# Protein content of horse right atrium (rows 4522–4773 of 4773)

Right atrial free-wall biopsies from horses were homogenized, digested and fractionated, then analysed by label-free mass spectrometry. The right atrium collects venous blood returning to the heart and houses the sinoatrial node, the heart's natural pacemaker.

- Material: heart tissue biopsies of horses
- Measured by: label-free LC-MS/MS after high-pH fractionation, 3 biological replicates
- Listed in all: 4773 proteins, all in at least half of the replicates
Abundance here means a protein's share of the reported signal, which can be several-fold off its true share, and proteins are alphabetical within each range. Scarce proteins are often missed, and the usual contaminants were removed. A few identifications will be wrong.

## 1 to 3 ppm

| gene | protein name |
| --- | --- |
| AAAS | achalasia, adrenocortical insufficiency, alacrimia |
| ACAP2 | ArfGAP with coiled-coil, ankyrin repeat and PH domains 2 |
| ADAM9 | ADAM metallopeptidase domain 9 |
| ADARB1 | adenosine deaminase, RNA-specific, B1 |
| ALG14 | ALG14, UDP-N-acetylglucosaminyltransferase subunit |
| ANKRD39 | ankyrin repeat domain 39 |
| AQR | aquarius intron-binding spliceosomal factor |
| ARAP1 | ArfGAP with RhoGAP domain, ankyrin repeat and PH domain 1 |
| ARF5 | ADP-ribosylation factor 5 |
| ARHGEF25 | Rho guanine nucleotide exchange factor (GEF) 25 |
| ASH2L | ash2 (absent, small, or homeotic)-like (Drosophila) |
| BCAS3 | breast carcinoma amplified sequence 3 |
| BCO2 | beta-carotene oxygenase 2 |
| BICD1 | bicaudal D homolog 1 (Drosophila) |
| BOD1L1 | biorientation of chromosomes in cell division 1-like 1 |
| BRIX1 | BRX1, biogenesis of ribosomes, homolog (S. cerevisiae) |
| BSCL2 | Berardinelli-Seip congenital lipodystrophy 2 (seipin) |
| C8orf33 | chromosome 8 open reading frame 33 |
| CCDC136 | coiled-coil domain containing 136 |
| CCDC88A | coiled-coil domain containing 88A |
| CDC73 | cell division cycle 73 |
| CDK11A | Uncharacterized protein |
| CDKN2AIP | Uncharacterized protein |
| CDNF | cerebral dopamine neurotrophic factor |
| CHERP | calcium homeostasis endoplasmic reticulum protein |
| CHURC1-FNTB | Uncharacterized protein |
| CNOT11 | CCR4-NOT transcription complex, subunit 11 |
| CNOT3 | CCR4-NOT transcription complex, subunit 3 |
| COG6 | component of oligomeric golgi complex 6 |
| COL4A1 | collagen, type IV, alpha 1 |
| CPSF3 | cleavage and polyadenylation specific factor 3, 73kDa |
| CRADD | CASP2 and RIPK1 domain containing adaptor with death domain |
| CSNK1G3 | casein kinase 1, gamma 3 |
| CYR61 | cysteine-rich, angiogenic inducer, 61 |
| DDX19B | Uncharacterized protein |
| DDX50 | DEAD (Asp-Glu-Ala-Asp) box polypeptide 50 |
| DGAT1 | diacylglycerol O-acyltransferase 1 |
| DHRS13 | dehydrogenase/reductase (SDR family) member 13 |
| DNAJC9 | DnaJ (Hsp40) homolog, subfamily C, member 9 |
| DOCK7 | Uncharacterized protein |
| EIF2AK2 | eukaryotic translation initiation factor 2-alpha kinase 2 |
| EIF4EBP2 | eukaryotic translation initiation factor 4E binding protein 2 |
| ELP4 | elongator acetyltransferase complex subunit 4 |
| ELP5 | elongator acetyltransferase complex subunit 5 |
| ENSECAG00000004069 | Uncharacterized protein |
| ENSECAG00000012096 | Uncharacterized protein |
| ENSECAG00000015215 | Uncharacterized protein |
| ENSECAG00000015487 | lymphocyte-specific protein 1 |
| ENSECAG00000020905 | Uncharacterized protein |
| ENSECAG00000021784 | Uncharacterized protein |
| ENSECAG00000024589 | Uncharacterized protein |
| ENSECAG00000024719 | Uncharacterized protein |
| ERAL1 | Era-like 12S mitochondrial rRNA chaperone 1 |
| EVA1B | eva-1 homolog B (C. elegans) |
| FAM32A | family with sequence similarity 32, member A |
| FAM92A | family with sequence similarity 92, member A1 |
| FASTKD2 | FAST kinase domains 2 |
| FERMT3 | fermitin family member 3 |
| FGF2 | Fibroblast growth factor |
| FNDC3B | fibronectin type III domain containing 3B |
| FRG1 | Uncharacterized protein |
| GAB2 | Uncharacterized protein |
| GABPA | GA binding protein transcription factor, alpha subunit 60kDa |
| GAK | cyclin G associated kinase |
| GALNS | galactosamine (N-acetyl)-6-sulfatase |
| GCA | grancalcin, EF-hand calcium binding protein |
| GRB14 | growth factor receptor-bound protein 14 |
| GRK5 | G protein-coupled receptor kinase 5 |
| GYG2 | glycogenin 2 |
| HDAC6 | histone deacetylase 6 |
| HEPACAM | hepatic and glial cell adhesion molecule |
| HMGA1 | high mobility group AT-hook 1 |
| HMGN5 | high mobility group nucleosome binding domain 5 |
| IKBKG | inhibitor of kappa light polypeptide gene enhancer in B-cells, kinase gamma |
| IMPA2 | inositol(myo)-1(or 4)-monophosphatase 2 |
| IPO13 | importin 13 |
| IPO8 | importin 8 |
| JCAD |  |
| JMJD6 | jumonji domain containing 6 |
| KIAA1191 |  |
| KIAA1671 |  |
| KIF2A | kinesin heavy chain member 2A |
| KLHL40 | kelch-like family member 40 |
| LCN2 | lipocalin 2 |
| LRRC39 | leucine rich repeat containing 39 |
| LYRM2 | LYR motif-containing protein 2-like protein |
| MAP3K7 | mitogen-activated protein kinase kinase kinase 7 |
| MARK2 | MAP/microtubule affinity-regulating kinase 2 |
| MEF2D | myocyte enhancer factor 2D |
| MICU3 | mitochondrial calcium uptake family, member 3 |
| MITF | Equus caballus microphthalmia-associated transcription factor (MITF), mRNA. |
| MMP2 | matrix metallopeptidase 2 (gelatinase A, 72kDa gelatinase, 72kDa type IV collagenase) |
| MSH2 | mutS homolog 2 |
| MSTO1 | misato 1, mitochondrial distribution and morphology regulator |
| MTMR2 | myotubularin related protein 2 |
| MYCBP2 | Uncharacterized protein |
| MYEF2 | myelin expression factor 2 |
| NBN | nibrin |
| NCBP1 | nuclear cap binding protein subunit 1, 80kDa |
| NECAP2 | NECAP endocytosis associated 2 |
| NEO1 | neogenin 1 |
| NF1 | neurofibromin 1 |
| NKIRAS2 | NFKB inhibitor interacting Ras-like 2 |
| NMD3 | NMD3 ribosome export adaptor |
| NME7 | NME/NM23 family member 7 |
| NMI | N-myc (and STAT) interactor |
| NMT2 | N-myristoyltransferase 2 |
| NUP88 | nucleoporin 88kDa |
| OSBPL8 | oxysterol binding protein-like 8 |
| PAIP2B | poly(A) binding protein interacting protein 2B |
| PDCL | phosducin-like |
| PELP1 | proline, glutamate and leucine rich protein 1 |
| PGPEP1 | pyroglutamyl-peptidase I |
| PHLDB2 | pleckstrin homology-like domain, family B, member 2 |
| PJA2 | praja ring finger 2, E3 ubiquitin protein ligase |
| PLCB2 | phospholipase C, beta 2 |
| POLR2F | polymerase (RNA) II (DNA directed) polypeptide F |
| PPIG | peptidylprolyl isomerase G (cyclophilin G) |
| PPP2R5C | protein phosphatase 2, regulatory subunit B, gamma |
| PRPS2 | phosphoribosyl pyrophosphate synthetase 2 |
| PTEN | Uncharacterized protein |
| PTPN2 | protein tyrosine phosphatase, non-receptor type 2 |
| PUM2 | pumilio RNA-binding family member 2 |
| RAB33B | RAB33B, member RAS oncogene family |
| RAB34 | RAB34, member RAS oncogene family |
| RAB3IP | Uncharacterized protein |
| RAC2 | ras-related C3 botulinum toxin substrate 2 (rho family, small GTP binding protein Rac2) |
| RALGAPA2 | Ral GTPase activating protein, alpha subunit 2 (catalytic) |
| RASA4 | Uncharacterized protein |
| RBM10 | RNA binding motif protein 10 |
| RCC2 | regulator of chromosome condensation 2 |
| RFTN2 | raftlin family member 2 |
| RGL2 | ral guanine nucleotide dissociation stimulator-like 2 |
| RNF185 | ring finger protein 185 |
| RPS6KA1 | ribosomal protein S6 kinase, 90kDa, polypeptide 1 |
| RRM2B | ribonucleotide reductase M2 B (TP53 inducible) |
| SAP18 | Sin3A-associated protein, 18kDa |
| SDF2L1 | stromal cell-derived factor 2-like 1 |
| SEC14L2 | SEC14-like 2 (S. cerevisiae) |
| SEPSECS | Sep (O-phosphoserine) tRNA:Sec (selenocysteine) tRNA synthase |
| SERINC1 | serine incorporator 1 |
| SESTD1 | SEC14 and spectrin domains 1 |
| SFXN5 | sideroflexin 5 |
| SLC39A7 | solute carrier family 39 (zinc transporter), member 7 |
| SLC7A6OS | solute carrier family 7, member 6 opposite strand |
| SLC9A6 | solute carrier family 9, subfamily A (NHE6, cation proton antiporter 6), member 6 |
| SMPD1 | sphingomyelin phosphodiesterase 1, acid lysosomal |
| SNAP91 | synaptosomal-associated protein, 91kDa |
| SNX17 | sorting nexin 17 |
| SORL1 | sortilin-related receptor, L(DLR class) A repeats containing |
| SPATA2 | spermatogenesis associated 2 |
| SPPL2A | signal peptide peptidase like 2A |
| SRF | serum response factor (c-fos serum response element-binding transcription factor) |
| SSRP1 | structure specific recognition protein 1 |
| STK4 | serine/threonine kinase 4 |
| STXBP2 | syntaxin binding protein 2 |
| SUMF2 | sulfatase modifying factor 2 |
| TAOK3 | TAO kinase 3 |
| TCAF1 | family with sequence similarity 115, member A |
| TCF25 | transcription factor 25 (basic helix-loop-helix) |
| TCN2 | transcobalamin II |
| TERF2 | telomeric repeat binding factor 2 |
| TGFBR2 | Uncharacterized protein |
| TGFBR3 | transforming growth factor, beta receptor III |
| THOC6 | THO complex 6 homolog (Drosophila) |
| TMEM126B | transmembrane protein 126B |
| TMEM242 | transmembrane protein 242 |
| TMEM55A | transmembrane protein 55A |
| TMOD3 | tropomodulin 3 (ubiquitous) |
| TPK1 | thiamin pyrophosphokinase 1 |
| TRABD | TraB domain containing |
| TRIM26 | tripartite motif containing 26 |
| TRIM36 | tripartite motif containing 36 |
| TRIM38 | tripartite motif containing 38 |
| TRMT1L | tRNA methyltransferase 1 homolog (S. cerevisiae)-like |
| TRMT2B | tRNA methyltransferase 2 homolog B (S. cerevisiae) |
| TYW5 | tRNA-yW synthesizing protein 5 |
| UEVLD | UEV and lactate/malate dehyrogenase domains |
| UPF3B | UPF3 regulator of nonsense transcripts homolog B (yeast) |
| USP13 | ubiquitin specific peptidase 13 (isopeptidase T-3) |
| USP20 | ubiquitin specific peptidase 20 |
| USP48 | ubiquitin specific peptidase 48 |
| VPS39 | vacuolar protein sorting 39 homolog (S. cerevisiae) |
| WBP4 | WW domain binding protein 4 |
| YTHDC2 | YTH domain containing 2 |
| ZC3H4 | zinc finger CCCH-type containing 4 |
| ZNFX1 | zinc finger, NFX1-type containing 1 |

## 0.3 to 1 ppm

| gene name | protein name |
| --- | --- |
| ANKRD44 | ankyrin repeat domain 44 |
| ARF2 | Equus caballus ADP-ribosylation factor 4 (ARF2), mRNA. |
| ARHGAP6 | Rho GTPase activating protein 6 |
| ASCC2 | activating signal cointegrator 1 complex subunit 2 |
| BTBD1 | BTB (POZ) domain containing 1 |
| C1QTNF3 | Uncharacterized protein |
| CASP10 | caspase 10, apoptosis-related cysteine peptidase |
| CD276 | CD276 molecule |
| CDH6 | cadherin 6, type 2, K-cadherin (fetal kidney) |
| CLDN23 | claudin 23 |
| CPEB3 | cytoplasmic polyadenylation element binding protein 3 |
| CTU2 | cytosolic thiouridylase subunit 2 homolog (S. pombe) |
| DDX18 | DEAD (Asp-Glu-Ala-Asp) box polypeptide 18 |
| DDX28 | DEAD (Asp-Glu-Ala-Asp) box polypeptide 28 |
| DHX57 | DEAH (Asp-Glu-Ala-Asp/His) box polypeptide 57 |
| ENSECAG00000000893 | Uncharacterized protein |
| ENSECAG00000015356 | Uncharacterized protein |
| ENSECAG00000016707 | Uncharacterized protein |
| FAM91A1 | family with sequence similarity 91, member A1 |
| FBLIM1 | filamin binding LIM protein 1 |
| FGFR1OP2 | FGFR1 oncogene partner 2 |
| GNA12 | guanine nucleotide binding protein (G protein) alpha 12 |
| GPALPP1 | GPALPP motifs containing 1 |
| IKBIP | IKBKB interacting protein |
| ITFG1 | integrin alpha FG-GAP repeat containing 1 |
| KATNAL1 | katanin p60 subunit A-like 1 |
| KLHDC4 | kelch domain containing 4 |
| KRR1 | KRR1, small subunit (SSU) processome component, homolog (yeast) |
| MAP4K3 | mitogen-activated protein kinase kinase kinase kinase 3 |
| MAP4K5 | mitogen-activated protein kinase kinase kinase kinase 5 |
| MBD3 | methyl-CpG binding domain protein 3 |
| MLH1 | mutL homolog 1 |
| MTFMT | mitochondrial methionyl-tRNA formyltransferase |
| MTX3 | metaxin 3 |
| NEMP1 | transmembrane protein 194A |
| NFXL1 | nuclear transcription factor, X-box binding-like 1 |
| NR2C2AP | nuclear receptor 2C2-associated protein |
| OLFML2A | olfactomedin-like 2A |
| PES1 | pescadillo ribosomal biogenesis factor 1 |
| PML | promyelocytic leukemia |
| POGZ | pogo transposable element with ZNF domain |
| PPIL4 | peptidylprolyl isomerase (cyclophilin)-like 4 |
| PRKCD | protein kinase C, delta |
| PRMT3 | protein arginine methyltransferase 3 |
| RBPJ | recombination signal binding protein for immunoglobulin kappa J region |
| RCBTB2 | regulator of chromosome condensation (RCC1) and BTB (POZ) domain containing protein 2 |
| RCC1L | Williams-Beuren syndrome chromosome region 16 |
| RGMB | repulsive guidance molecule family member b |
| RGS10 | regulator of G-protein signaling 10 |
| RNASEH1 | ribonuclease H1 |
| RNF135 | ring finger protein 135 |
| RP2 | retinitis pigmentosa 2 (X-linked recessive) |
| SAYSD1 | SAYSVFN motif domain containing 1 |
| SHD | Src homology 2 domain containing transforming protein D |
| SLC4A1AP | solute carrier family 4 (anion exchanger), member 1, adaptor protein |
| SMG8 | SMG8 nonsense mediated mRNA decay factor |
| TBC1D10B | TBC1 domain family, member 10B |
| TIE1 | tyrosine kinase with immunoglobulin-like and EGF-like domains 1 |
| TMEM161A | transmembrane protein 161A |
| TRADD | TNFRSF1A-associated via death domain |
| TTC9C | Tetratricopeptide repeat protein 9C-like protein |
| TULP3 | tubby like protein 3 |
| WDTC1 | WD and tetratricopeptide repeats 1 |
| WIPF2 | WAS/WASL interacting protein family, member 2 |

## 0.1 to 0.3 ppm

| gene | protein |
| --- | --- |
| TECPR2 | tectonin beta-propeller repeat containing 2 |